# Felis catus FAH, Fumarylacetoacetase [A0A5F5XFP7]

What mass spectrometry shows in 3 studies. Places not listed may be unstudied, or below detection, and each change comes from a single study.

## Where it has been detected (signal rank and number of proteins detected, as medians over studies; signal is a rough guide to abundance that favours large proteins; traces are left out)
* connective tissue  no. 710 of 1800 (1 study)
* renal cortex  no. 1100 of 2600 (1 study)
* oocytes  no. 1900 of 3200 (1 study)